## Carbonic anhydrase (Car7) in Rattus norvegicus

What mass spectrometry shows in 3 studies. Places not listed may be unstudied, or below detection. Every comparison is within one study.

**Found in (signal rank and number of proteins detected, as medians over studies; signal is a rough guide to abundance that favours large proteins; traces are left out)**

* cerebellum molecular layer	#1600 of 5100 (1 study)
* cerebellar white matter	#1800 of 4900 (1 study)
* hippocampus	#3900 of 8900 (2 studies, 3300 to 4500)

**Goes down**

* NHE6 knockout vs wild type, in hippocampus of 8.5-month-old male rats: 1.5× (n=7)